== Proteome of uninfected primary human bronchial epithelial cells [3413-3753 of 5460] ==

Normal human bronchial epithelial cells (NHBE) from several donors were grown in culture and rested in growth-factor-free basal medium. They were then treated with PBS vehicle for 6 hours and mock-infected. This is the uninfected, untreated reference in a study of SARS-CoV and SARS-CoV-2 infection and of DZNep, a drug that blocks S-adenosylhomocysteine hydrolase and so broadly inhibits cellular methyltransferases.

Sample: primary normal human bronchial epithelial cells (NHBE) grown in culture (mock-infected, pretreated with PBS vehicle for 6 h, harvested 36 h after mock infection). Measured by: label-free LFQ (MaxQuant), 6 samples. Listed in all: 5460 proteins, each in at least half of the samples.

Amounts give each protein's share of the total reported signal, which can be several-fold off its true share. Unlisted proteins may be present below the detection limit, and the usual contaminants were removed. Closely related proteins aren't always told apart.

3413. MSI2, RNA-binding protein Musashi homolog 2; 11 ppm
3414. VTI1B, Vesicle transport through interaction with t-SNAREs homolog 1B; 11 ppm
3415. MIOS, GATOR2 complex protein MIOS; 11 ppm
3416. NKRF, NF-kappa-B-repressing factor; 11 ppm
3417. MBOAT7, Membrane-bound acylglycerophosphatidylinositol O-acyltransferase MBOAT7; 11 ppm
3418. RDH14, Retinol dehydrogenase 14; 11 ppm
3419. AFG2A, ATPase family gene 2 protein homolog A; 11 ppm
3420. AFAP1, Actin filament-associated protein 1; 11 ppm
3421. TRIM26, Tripartite motif-containing protein 26; 11 ppm
3422. ARHGAP8, Rho GTPase-activating protein 8; 11 ppm
3423. TSC22D4, TSC22 domain family protein 4; 11 ppm
3424. JAG1, Protein jagged-1; 11 ppm
3425. PHIP, PH-interacting protein; 11 ppm
3426. CDK17, Cyclin-dependent kinase 17; 11 ppm
3427. WDR3, WD repeat-containing protein 3; 11 ppm
3428. SH3D19, SH3 domain-containing protein 19; 11 ppm
3429. TATDN1, Deoxyribonuclease TATDN1; 11 ppm
3430. SCO2, Protein SCO2 homolog, mitochondrial; 11 ppm
3431. UBL7, Ubiquitin-like protein 7; 11 ppm
3432. SDF4, 45 kDa calcium-binding protein; 11 ppm
3433. DIP2A, Disco-interacting protein 2 homolog A; 11 ppm
3434. NELFB, Negative elongation factor B; 11 ppm
3435. FADD, FAS-associated death domain protein; 11 ppm
3436. ZFYVE16, Zinc finger FYVE domain-containing protein 16; 11 ppm
3437. ACOT11, Acyl-coenzyme A thioesterase 11; 11 ppm
3438. SIRT5, NAD-dependent protein deacylase sirtuin-5, mitochondrial; 11 ppm
3439. UBE2A, Ubiquitin-conjugating enzyme E2 A; 11 ppm
3440. FECH, Ferrochelatase, mitochondrial; 11 ppm
3441. CCZ1/CCZ1B, Vacuolar fusion protein CCZ1 homolog; 11 ppm
3442. TTC9C, Tetratricopeptide repeat protein 9C; 11 ppm
3443. MACC1, Metastasis-associated in colon cancer protein 1; 11 ppm
3444. MRPL48, Large ribosomal subunit protein mL48; 11 ppm
3445. TMEM179B, Transmembrane protein 179B; 11 ppm
3446. SIAE, Sialate O-acetylesterase; 11 ppm
3447. MRPL16, Large ribosomal subunit protein uL16m; 11 ppm
3448. MDN1, Midasin; 11 ppm
3449. MICAL2, [F-actin]-monooxygenase MICAL2; 11 ppm
3450. DAD1, Dolichyl-diphosphooligosaccharide--protein glycosyltransferase subunit DAD1; 11 ppm
3451. NADSYN1, Glutamine-dependent NAD(+) synthetase; 11 ppm
3452. MIB1, E3 ubiquitin-protein ligase MIB1; 11 ppm
3453. TRAPPC3, Trafficking protein particle complex subunit 3; 11 ppm
3454. SPTLC2, Serine palmitoyltransferase 2; 11 ppm
3455. NDUFB7, NADH dehydrogenase [ubiquinone] 1 beta subcomplex subunit 7; 11 ppm
3456. EPN2, Epsin-2; 11 ppm
3457. BET1, BET1 homolog; 11 ppm
3458. TRMT5, tRNA (guanine(37)-N(1))-methyltransferase; 11 ppm
3459. CCDC51, Mitochondrial potassium channel; 11 ppm
3460. TRA2A, Transformer-2 protein homolog alpha; 11 ppm
3461. RILPL1, RILP-like protein 1; 11 ppm
3462. CARS2, Probable cysteine--tRNA ligase, mitochondrial; 11 ppm
3463. BCCIP, BRCA2 and CDKN1A-interacting protein; 11 ppm
3464. MECR, Enoyl-[acyl-carrier-protein] reductase, mitochondrial; 11 ppm
3465. TLE3, Transducin-like enhancer protein 3; 11 ppm
3466. OPLAH, 5-oxoprolinase; 11 ppm
3467. SLC12A2, Solute carrier family 12 member 2; 11 ppm
3468. UGCG, Ceramide glucosyltransferase; 11 ppm
3469. AUP1, Lipid droplet-regulating VLDL assembly factor AUP1; 11 ppm
3470. NCS1, Neuronal calcium sensor 1; 11 ppm
3471. TUBGCP3, Gamma-tubulin complex component 3; 11 ppm
3472. PRXL2A, Peroxiredoxin-like 2A; 11 ppm
3473. MAN2B2, Epididymis-specific alpha-mannosidase; 11 ppm
3474. PAPSS2, Bifunctional 3'-phosphoadenosine 5'-phosphosulfate synthase 2; 11 ppm
3475. SAMD4B, Protein Smaug homolog 2; 11 ppm
3476. WDR48, WD repeat-containing protein 48; 11 ppm
3477. TMEM11, Transmembrane protein 11, mitochondrial; 11 ppm
3478. OSBPL2, Oxysterol-binding protein-related protein 2; 11 ppm
3479. WDR6, tRNA (34-2'-O)-methyltransferase regulator WDR6; 11 ppm
3480. SELENOW, Selenoprotein W; 11 ppm
3481. STRIP1, Striatin-interacting protein 1; 11 ppm
3482. OSBPL10, Oxysterol-binding protein-related protein 10; 11 ppm
3483. ABLIM3, Actin-binding LIM protein 3; 11 ppm
3484. COMMD3, COMM domain-containing protein 3; 11 ppm
3485. SETD3, Actin-histidine N-methyltransferase; 11 ppm
3486. LBR, Delta(14)-sterol reductase LBR; 11 ppm
3487. CHLSN, Protein cholesin; 11 ppm
3488. DDX52, Probable ATP-dependent RNA helicase DDX52; 11 ppm
3489. RIPOR1, Rho family-interacting cell polarization regulator 1; 11 ppm
3490. VRK2, Serine/threonine-protein kinase VRK2; 11 ppm
3491. FUCA2, Plasma alpha-L-fucosidase; 11 ppm
3492. ARHGAP21, Rho GTPase-activating protein 21; 11 ppm
3493. CPEB4, Cytoplasmic polyadenylation element-binding protein 4; 11 ppm
3494. METTL3, N(6)-adenosine-methyltransferase catalytic subunit METTL3; 11 ppm
3495. NUDT15, Nucleotide triphosphate diphosphatase NUDT15; 11 ppm
3496. GPKOW, G-patch domain and KOW motifs-containing protein; 11 ppm
3497. RNF20, E3 ubiquitin-protein ligase BRE1A; 10 ppm
3498. NUP37, Nucleoporin Nup37; 10 ppm
3499. TMX2, Thioredoxin-related transmembrane protein 2; 10 ppm
3500. YIPF6, Protein YIPF6; 10 ppm
3501. CHMP1A, Charged multivesicular body protein 1a; 10 ppm
3502. COX7C, Cytochrome c oxidase subunit 7C, mitochondrial; 10 ppm
3503. TFE3, Transcription factor E3; 10 ppm
3504. SMC2, Structural maintenance of chromosomes protein 2; 10 ppm
3505. YTHDC2, 3'-5' RNA helicase YTHDC2; 10 ppm
3506. MYADM, Myeloid-associated differentiation marker; 10 ppm
3507. BIN3, Bridging integrator 3; 10 ppm
3508. C1orf50, Uncharacterized protein C1orf50; 10 ppm
3509. PPP2R5A, Serine/threonine-protein phosphatase 2A 56 kDa regulatory subunit alpha isoform; 10 ppm
3510. CTDP1, RNA polymerase II subunit A C-terminal domain phosphatase; 10 ppm
3511. CCDC8, Coiled-coil domain-containing protein 8; 10 ppm
3512. RAB12, Ras-related protein Rab-12; 10 ppm
3513. PRKCD, Protein kinase C delta type; 10 ppm
3514. COG6, Conserved oligomeric Golgi complex subunit 6; 10 ppm
3515. ANXA9, Annexin A9; 10 ppm
3516. PPM1B, Protein phosphatase 1B; 10 ppm
3517. DECR2, Peroxisomal 2,4-dienoyl-CoA reductase [(3E)-enoyl-CoA-producing]; 10 ppm
3518. FAR1, Fatty acyl-CoA reductase 1; 10 ppm
3519. ADO, 2-aminoethanethiol dioxygenase; 10 ppm
3520. ARHGEF10L, Rho guanine nucleotide exchange factor 10-like protein; 10 ppm
3521. PIK3R2, Phosphatidylinositol 3-kinase regulatory subunit beta; 10 ppm
3522. ITFG1, T-cell immunomodulatory protein; 10 ppm
3523. SMPD4, Sphingomyelin phosphodiesterase 4; 10 ppm
3524. SNRPE, Small nuclear ribonucleoprotein E; 10 ppm
3525. POLR1D, DNA-directed RNA polymerases I and III subunit RPAC2; 10 ppm
3526. BORCS6, BLOC-1-related complex subunit 6; 10 ppm
3527. CERCAM, Inactive glycosyltransferase 25 family member 3; 10 ppm
3528. GALT, Galactose-1-phosphate uridylyltransferase; 10 ppm
3529. PPP1R10, Serine/threonine-protein phosphatase 1 regulatory subunit 10; 10 ppm
3530. COG8, Conserved oligomeric Golgi complex subunit 8; 10 ppm
3531. KHNYN, Protein KHNYN; 10 ppm
3532. TBC1D2B, TBC1 domain family member 2B; 10 ppm
3533. DPM3, Dolichol-phosphate mannosyltransferase subunit 3; 10 ppm
3534. ACP2, Lysosomal acid phosphatase; 10 ppm
3535. CRLF3, Cytokine receptor-like factor 3; 10 ppm
3536. ANKRD13A, Ankyrin repeat domain-containing protein 13A; 10 ppm
3537. PGK2, Phosphoglycerate kinase 2; 10 ppm
3538. GOSR1, Golgi SNAP receptor complex member 1; 10 ppm
3539. TARBP2, RISC-loading complex subunit TARBP2; 10 ppm
3540. MRPS18A, Large ribosomal subunit protein mL66; 10 ppm
3541. PPP1R12C, Protein phosphatase 1 regulatory subunit 12C; 10 ppm
3542. ALDH1A1, Aldehyde dehydrogenase 1A1; 10 ppm
3543. TMEM70, Transmembrane protein 70, mitochondrial; 10 ppm
3544. DAB2IP, Disabled homolog 2-interacting protein; 10 ppm
3545. GTF3C5, General transcription factor 3C polypeptide 5; 10 ppm
3546. DEK, Protein DEK; 10 ppm
3547. MINDY1, Ubiquitin carboxyl-terminal hydrolase MINDY-1; 10 ppm
3548. NTAN1, Protein N-terminal asparagine amidohydrolase; 10 ppm
3549. TRAF2, TNF receptor-associated factor 2; 10 ppm
3550. MRPL46, Large ribosomal subunit protein mL46; 10 ppm
3551. PANX1, Pannexin-1; 10 ppm
3552. IER3IP1, Immediate early response 3-interacting protein 1; 9.9 ppm
3553. TEX10, Testis-expressed protein 10; 9.9 ppm
3554. PLD1, Phospholipase D1; 9.9 ppm
3555. DOCK1, Dedicator of cytokinesis protein 1; 9.9 ppm
3556. MTCH1, Mitochondrial carrier homolog 1; 9.9 ppm
3557. EXOSC6, Exosome complex component MTR3; 9.9 ppm
3558. RXRA, Retinoic acid receptor RXR-alpha; 9.9 ppm
3559. DDX54, ATP-dependent RNA helicase DDX54; 9.9 ppm
3560. TTC4, Tetratricopeptide repeat protein 4; 9.9 ppm
3561. PPIL4, Peptidyl-prolyl cis-trans isomerase-like 4; 9.9 ppm
3562. LIG4, DNA ligase 4; 9.9 ppm
3563. DHRSX, Polyprenol dehydrogenase; 9.8 ppm
3564. PRCC, Proline-rich protein PRCC; 9.8 ppm
3565. PTRH1, Peptidyl-tRNA hydrolase; 9.8 ppm
3566. ASAP1, Arf-GAP with SH3 domain, ANK repeat and PH domain-containing protein 1; 9.8 ppm
3567. NTMT1, N-terminal Xaa-Pro-Lys N-methyltransferase 1; 9.8 ppm
3568. CXADR, Coxsackievirus and adenovirus receptor; 9.8 ppm
3569. DGAT1, Diacylglycerol O-acyltransferase 1; 9.8 ppm
3570. EPB41L4B, Band 4.1-like protein 4B; 9.8 ppm
3571. SZRD1, SUZ RNA-binding domain-containing; 9.8 ppm
3572. MTSS1, Protein MTSS 1; 9.7 ppm
3573. VPS36, Vacuolar protein-sorting-associated protein 36; 9.7 ppm
3574. INTS13, Integrator complex subunit 13; 9.7 ppm
3575. TOMM22, Mitochondrial import receptor subunit TOM22 homolog; 9.7 ppm
3576. MAIP1, m-AAA protease-interacting protein 1, mitochondrial; 9.7 ppm
3577. DHPS, Deoxyhypusine synthase; 9.7 ppm
3578. RANBP9, Ran-binding protein 9; 9.7 ppm
3579. GLMP, Glycosylated lysosomal membrane protein; 9.7 ppm
3580. PIN4, Peptidyl-prolyl cis-trans isomerase NIMA-interacting 4; 9.7 ppm
3581. GCC1, GRIP and coiled-coil domain-containing protein 1; 9.7 ppm
3582. COX20, Cytochrome c oxidase assembly protein COX20, mitochondrial; 9.7 ppm
3583. WDR13, WD repeat-containing protein 13; 9.7 ppm
3584. FOXO3, Forkhead box protein O3; 9.7 ppm
3585. PPP4R3A, Serine/threonine-protein phosphatase 4 regulatory subunit 3A; 9.7 ppm
3586. SLC1A5, Neutral amino acid transporter B(0); 9.7 ppm
3587. KTI12, Protein KTI12 homolog; 9.7 ppm
3588. TSPAN14, Tetraspanin-14; 9.7 ppm
3589. COX6B1, Cytochrome c oxidase subunit 6B1; 9.7 ppm
3590. TRIM65, E3 ubiquitin-protein ligase TRIM65; 9.6 ppm
3591. SELENOT, Thioredoxin reductase-like selenoprotein T; 9.6 ppm
3592. MCRIP1, Mapk-regulated corepressor-interacting protein 1; 9.6 ppm
3593. DAAM1, Disheveled-associated activator of morphogenesis 1; 9.6 ppm
3594. GAN, Gigaxonin; 9.6 ppm
3595. QKI, KH domain-containing RNA-binding protein QKI; 9.6 ppm
3596. PI4KA, Phosphatidylinositol 4-kinase alpha; 9.6 ppm
3597. GOLM1, Golgi membrane protein 1; 9.5 ppm
3598. SPCS3, Signal peptidase complex subunit 3; 9.5 ppm
3599. PPP1R21, Protein phosphatase 1 regulatory subunit 21; 9.5 ppm
3600. CBR3, Carbonyl reductase [NADPH] 3; 9.5 ppm
3601. ENDOG, Endonuclease G, mitochondrial; 9.5 ppm
3602. FPGS, Folylpolyglutamate synthase, mitochondrial; 9.5 ppm
3603. PSEN1, Presenilin-1; 9.4 ppm
3604. NDUFAF7, Protein arginine methyltransferase NDUFAF7, mitochondrial; 9.4 ppm
3605. CDC73, Parafibromin; 9.4 ppm
3606. NAGA, Alpha-N-acetylgalactosaminidase; 9.4 ppm
3607. ESRP2, Epithelial splicing regulatory protein 2; 9.4 ppm
3608. USP25, Ubiquitin carboxyl-terminal hydrolase 25; 9.4 ppm
3609. CWC27, Spliceosome-associated protein CWC27 homolog; 9.4 ppm
3610. GALNT6, Polypeptide N-acetylgalactosaminyltransferase 6; 9.4 ppm
3611. NDUFS5, NADH dehydrogenase [ubiquinone] iron-sulfur protein 5; 9.4 ppm
3612. RABGEF1, Rab5 GDP/GTP exchange factor; 9.4 ppm
3613. C6orf120, UPF0669 protein C6orf120; 9.4 ppm
3614. MT-ND5, NADH-ubiquinone oxidoreductase chain 5; 9.3 ppm
3615. MMUT, Methylmalonyl-CoA mutase, mitochondrial; 9.3 ppm
3616. NOMO1, BOS complex subunit NOMO1; 9.3 ppm
3617. ARAP1, Arf-GAP with Rho-GAP domain, ANK repeat and PH domain-containing protein 1; 9.3 ppm
3618. KIF3A, Kinesin-like protein KIF3A; 9.3 ppm
3619. ARMH3, Armadillo-like helical domain-containing protein 3; 9.3 ppm
3620. PLEKHF2, Pleckstrin homology domain-containing family F member 2; 9.3 ppm
3621. MRPL55, Large ribosomal subunit protein mL55; 9.3 ppm
3622. CDC34, Ubiquitin-conjugating enzyme E2 R1; 9.3 ppm
3623. EDEM3, ER degradation-enhancing alpha-mannosidase-like protein 3; 9.3 ppm
3624. USP19, Ubiquitin carboxyl-terminal hydrolase 19; 9.2 ppm
3625. XPNPEP3, Xaa-Pro aminopeptidase 3; 9.2 ppm
3626. NUDT16, U8 snoRNA-decapping enzyme; 9.2 ppm
3627. SPRYD7, SPRY domain-containing protein 7; 9.2 ppm
3628. GID8, Glucose-induced degradation protein 8 homolog; 9.2 ppm
3629. BET1L, BET1-like protein; 9.2 ppm
3630. TEX264, Testis-expressed protein 264; 9.2 ppm
3631. ACSF3, Malonate--CoA ligase ACSF3, mitochondrial; 9.2 ppm
3632. FAF1, FAS-associated factor 1; 9.2 ppm
3633. LHPP, Phospholysine phosphohistidine inorganic pyrophosphate phosphatase; 9.2 ppm
3634. RAB23, Ras-related protein Rab-23; 9.2 ppm
3635. GALNS, N-acetylgalactosamine-6-sulfatase; 9.2 ppm
3636. MRPS26, Small ribosomal subunit protein mS26; 9.2 ppm
3637. HECTD3, E3 ubiquitin-protein ligase HECTD3; 9.2 ppm
3638. MCM6, DNA replication licensing factor MCM6; 9.2 ppm
3639. SCPEP1, Retinoid-inducible serine carboxypeptidase; 9.2 ppm
3640. SEMA4B, Semaphorin-4B; 9.2 ppm
3641. EMC3, ER membrane protein complex subunit 3; 9.2 ppm
3642. NQO2, Ribosyldihydronicotinamide dehydrogenase [quinone]; 9.1 ppm
3643. CCDC186, Coiled-coil domain-containing protein 186; 9.1 ppm
3644. SCAF8, SR-related and CTD-associated factor 8; 9.1 ppm
3645. SELENOO, Protein adenylyltransferase SelO, mitochondrial; 9.1 ppm
3646. SNX15, Sorting nexin-15; 9.1 ppm
3647. ARHGEF17, Rho guanine nucleotide exchange factor 17; 9.1 ppm
3648. RPP30, Ribonuclease P protein subunit p30; 9.1 ppm
3649. EXOSC3, Exosome complex component RRP40; 9.1 ppm
3650. NXF1, Nuclear RNA export factor 1; 9.1 ppm
3651. MRPL45, Large ribosomal subunit protein mL45; 9.1 ppm
3652. ATG7, Ubiquitin-like modifier-activating enzyme ATG7; 9.1 ppm
3653. SIGMAR1, Sigma non-opioid intracellular receptor 1; 9.1 ppm
3654. TMA7, Translation machinery-associated protein 7; 9.1 ppm
3655. CRTAP, Cartilage-associated protein; 9.1 ppm
3656. NME7, Nucleoside diphosphate kinase homolog 7; 9.1 ppm
3657. SYTL1, Synaptotagmin-like protein 1; 9.1 ppm
3658. TRAPPC1, Trafficking protein particle complex subunit 1; 9.1 ppm
3659. NMNAT1, Nicotinamide/nicotinic acid mononucleotide adenylyltransferase 1; 9.1 ppm
3660. ARHGAP29, Rho GTPase-activating protein 29; 9.1 ppm
3661. BCL10, B-cell lymphoma/leukemia 10; 9 ppm
3662. DCXR, L-xylulose reductase; 9 ppm
3663. LYN, Tyrosine-protein kinase Lyn; 9 ppm
3664. TCF25, Ribosome quality control complex subunit TCF25; 9 ppm
3665. CCDC43, Coiled-coil domain-containing protein 43; 9 ppm
3666. COMMD1, COMM domain-containing protein 1; 9 ppm
3667. KIAA2013, Uncharacterized protein KIAA2013; 9 ppm
3668. ATG101, Autophagy-related protein 101; 9 ppm
3669. AKAP8, A-kinase anchor protein 8; 9 ppm
3670. INHBA, Inhibin beta A chain; 9 ppm
3671. TCEA1, Transcription elongation factor A protein 1; 9 ppm
3672. SMAD4, Mothers against decapentaplegic homolog 4; 9 ppm
3673. GTF2E1, General transcription factor IIE subunit 1; 9 ppm
3674. LSM6, U6 snRNA-associated Sm-like protein LSm6; 9 ppm
3675. SOS1, Son of sevenless homolog 1; 8.9 ppm
3676. CRELD2, Protein disulfide isomerase CRELD2; 8.9 ppm
3677. TGOLN2, Trans-Golgi network integral membrane protein 2; 8.9 ppm
3678. SP100, Nuclear autoantigen Sp-100; 8.9 ppm
3679. SMARCB1, SWI/SNF-related matrix-associated actin-dependent regulator of chromatin subfamily B member 1; 8.9 ppm
3680. OSBPL1A, Oxysterol-binding protein-related protein 1; 8.9 ppm
3681. P3H3, Prolyl 3-hydroxylase 3; 8.9 ppm
3682. URI1, Unconventional prefoldin RPB5 interactor 1; 8.9 ppm
3683. CRCT1, Cysteine-rich C-terminal protein 1; 8.9 ppm
3684. AFTPH, Aftiphilin; 8.8 ppm
3685. PRKAB1, 5'-AMP-activated protein kinase subunit beta-1; 8.8 ppm
3686. KLC4, Kinesin light chain 4; 8.8 ppm
3687. DPP8, Dipeptidyl peptidase 8; 8.8 ppm
3688. THOC2, THO complex subunit 2; 8.8 ppm
3689. THUMPD3, tRNA (guanine(6)-N(2))-methyltransferase THUMP3; 8.8 ppm
3690. ANP32E, Acidic leucine-rich nuclear phosphoprotein 32 family member E; 8.8 ppm
3691. NME3, Nucleoside diphosphate kinase 3; 8.8 ppm
3692. GPX8, Probable glutathione peroxidase 8; 8.8 ppm
3693. DNAJC1, DnaJ homolog subfamily C member 1; 8.8 ppm
3694. NOP53, Ribosome biogenesis protein NOP53; 8.8 ppm
3695. MRPL19, Large ribosomal subunit protein bL19m; 8.8 ppm
3696. PALS2, Protein PALS2; 8.8 ppm
3697. TELO2, Telomere length regulation protein TEL2 homolog; 8.7 ppm
3698. DUSP12, Dual specificity protein phosphatase 12; 8.7 ppm
3699. AGTRAP, Type-1 angiotensin II receptor-associated protein; 8.7 ppm
3700. CCM2, Cerebral cavernous malformations 2 protein; 8.7 ppm
3701. DCP1A, mRNA-decapping enzyme 1A; 8.7 ppm
3702. GNL3, Guanine nucleotide-binding protein-like 3; 8.7 ppm
3703. PARN, Poly(A)-specific ribonuclease PARN; 8.7 ppm
3704. TNK1, Non-receptor tyrosine-protein kinase TNK1; 8.7 ppm
3705. SMG8, Nonsense-mediated mRNA decay factor SMG8; 8.7 ppm
3706. MRPS6, Small ribosomal subunit protein bS6m; 8.7 ppm
3707. ACADSB, Short/branched chain specific acyl-CoA dehydrogenase, mitochondrial; 8.7 ppm
3708. SPR, Sepiapterin reductase; 8.7 ppm
3709. TFAM, Transcription factor A, mitochondrial; 8.7 ppm
3710. SHARPIN, Sharpin; 8.7 ppm
3711. YIF1B, Protein YIF1B; 8.7 ppm
3712. PUS1, Pseudouridylate synthase 1 homolog; 8.7 ppm
3713. MED15, Mediator of RNA polymerase II transcription subunit 15; 8.7 ppm
3714. INPP4A, Inositol polyphosphate-4-phosphatase type I A; 8.6 ppm
3715. CLCC1, Chloride channel CLIC-like protein 1; 8.6 ppm
3716. FER, Tyrosine-protein kinase Fer; 8.6 ppm
3717. CARD6, Caspase recruitment domain-containing protein 6; 8.6 ppm
3718. USP6NL, USP6 N-terminal-like protein; 8.6 ppm
3719. FTSJ1, tRNA (cytidine(32)/guanosine(34)-2'-O)-methyltransferase; 8.6 ppm
3720. BABAM2, BRISC and BRCA1-A complex member 2; 8.6 ppm
3721. SASH1, SAM and SH3 domain-containing protein 1; 8.6 ppm
3722. KIFC3, Kinesin-like protein KIFC3; 8.5 ppm
3723. TRMT6, tRNA (adenine(58)-N(1))-methyltransferase non-catalytic subunit TRM6; 8.5 ppm
3724. GOLPH3, Golgi phosphoprotein 3; 8.5 ppm
3725. RAB2B, Ras-related protein Rab-2B; 8.5 ppm
3726. TRAPPC12, Trafficking protein particle complex subunit 12; 8.5 ppm
3727. PISD, Phosphatidylserine decarboxylase proenzyme, mitochondrial; 8.5 ppm
3728. TNFAIP8, Tumor necrosis factor alpha-induced protein 8; 8.5 ppm
3729. PWP2, Periodic tryptophan protein 2 homolog; 8.5 ppm
3730. SMURF2, E3 ubiquitin-protein ligase SMURF2; 8.5 ppm
3731. EXOSC7, Exosome complex component RRP42; 8.5 ppm
3732. VPS13A, Intermembrane lipid transfer protein VPS13A; 8.5 ppm
3733. RABEP2, Rab GTPase-binding effector protein 2; 8.5 ppm
3734. COMMD10, COMM domain-containing protein 10; 8.5 ppm
3735. MAD1L1, Mitotic spindle assembly checkpoint protein MAD1; 8.5 ppm
3736. NDUFC1, NADH dehydrogenase [ubiquinone] 1 subunit C1, mitochondrial; 8.4 ppm
3737. MICU2, Calcium uptake protein 2, mitochondrial; 8.4 ppm
3738. NCDN, Neurochondrin; 8.4 ppm
3739. RPS6KA4, Ribosomal protein S6 kinase alpha-4; 8.4 ppm
3740. TMEM59, Transmembrane protein 59; 8.4 ppm
3741. ENY2, Transcription and mRNA export factor ENY2; 8.4 ppm
3742. DNAJC11, DnaJ homolog subfamily C member 11; 8.4 ppm
3743. APIP, Methylthioribulose-1-phosphate dehydratase; 8.4 ppm
3744. CDC42EP2, Cdc42 effector protein 2; 8.4 ppm
3745. UAP1L1, UDP-N-acetylhexosamine pyrophosphorylase-like protein 1; 8.4 ppm
3746. PTDSS1, Phosphatidylserine synthase 1; 8.4 ppm
3747. RAB13, Ras-related protein Rab-13; 8.3 ppm
3748. RNF13, E3 ubiquitin-protein ligase RNF13; 8.3 ppm
3749. CYP27B1, 25-hydroxyvitamin D-1 alpha hydroxylase, mitochondrial; 8.3 ppm
3750. TSKU, Tsukushi; 8.3 ppm
3751. CLNS1A, Methylosome subunit pICln; 8.3 ppm
3752. TVP23C/TVP23B, Golgi apparatus membrane protein TVP23 homolog C; 8.3 ppm
3753. ARFGEF2, Brefeldin A-inhibited guanine nucleotide-exchange protein 2; 8.3 ppm